**4-hydroxyphenylpyruvate dioxygenase (OSJNBa0085K21.52) in Oryza sativa**

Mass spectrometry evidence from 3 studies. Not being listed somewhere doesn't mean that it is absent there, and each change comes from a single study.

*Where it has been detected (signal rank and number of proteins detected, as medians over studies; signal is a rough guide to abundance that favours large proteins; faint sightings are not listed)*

  seed | rank 1800 of 6000 (1 study)
  leaf | rank 2900 of 7800 (3 studies, 2400 to 6300)

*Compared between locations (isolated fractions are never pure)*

  Oryza sativa; seed vs leaf: 1.8x higher (n=3)